## Effect of dexamethasone on proteins released by mechanically injured human articular cartilage explants

Human knee cartilage explants from one donor were given a single compressive impact injury and cultured for three weeks, with or without 100 nM dexamethasone. Dexamethasone is a synthetic glucocorticoid that has been considered as a treatment to limit cartilage damage after joint injury.

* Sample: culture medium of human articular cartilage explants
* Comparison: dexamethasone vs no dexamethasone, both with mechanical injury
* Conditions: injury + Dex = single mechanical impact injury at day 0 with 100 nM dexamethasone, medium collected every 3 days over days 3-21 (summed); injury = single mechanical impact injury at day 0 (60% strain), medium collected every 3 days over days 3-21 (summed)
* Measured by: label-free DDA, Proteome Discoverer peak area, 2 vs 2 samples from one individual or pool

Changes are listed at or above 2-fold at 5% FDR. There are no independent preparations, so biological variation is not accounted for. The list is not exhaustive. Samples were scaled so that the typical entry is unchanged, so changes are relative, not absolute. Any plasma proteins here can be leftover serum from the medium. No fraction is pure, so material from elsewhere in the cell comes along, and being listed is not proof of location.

Of 448 proteins compared, 1 was higher and 1 lower in “injury + Dex” than in “injury”.

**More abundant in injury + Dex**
symbol	factor	q
CCN2	28-fold	0.02

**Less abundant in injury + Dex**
gene	factor	q
SPP1	39-fold	0.01

Two proteins passed the test for a difference. CCN2 (connective tissue growth factor), a known glucocorticoid-inducible gene, was released more with dexamethasone, and osteopontin was released less. Each condition had only two replicates, from one donor.